Chlamydomonas reinhardtii PHOA – Alpha-1,4 glucan phosphorylase

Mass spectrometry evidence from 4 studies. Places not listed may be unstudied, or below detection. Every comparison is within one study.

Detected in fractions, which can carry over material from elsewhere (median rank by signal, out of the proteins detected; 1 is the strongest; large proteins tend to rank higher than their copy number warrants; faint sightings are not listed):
cultured cells, membranes [rank 190 of 1800 (1 study)]
cultured cells, thylakoids [rank 250 of 2200 (1 study)]
cultured cells, extracellular vesicles [rank 280 of 1400 (1 study)]
cultured cells, culture medium [rank 210 of 690 (1 study)]